# CCDC47 (PAT complex subunit CCDC47), Bos taurus [Q3ZC50]

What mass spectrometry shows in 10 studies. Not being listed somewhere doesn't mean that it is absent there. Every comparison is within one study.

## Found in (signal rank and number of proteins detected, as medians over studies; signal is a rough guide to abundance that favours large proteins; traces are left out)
granulosa cells: no. 1300 of 4100 (1 study)
kidney: no. 1600 of 5200 (1 study)
blastocyst: no. 1100 of 2200 (2 studies, 880 to 1400)
myoblasts: no. 1700 of 4800 (1 study)
rumen epithelium: no. 1400 of 3000 (1 study)
cumulus cells: no. 1200 of 2100 (1 study)
anterior pituitary: no. 1700 of 3800 (1 study)
testis: no. 2100 of 4400 (1 study)
arcuate nucleus: no. 2300 of 4300 (1 study)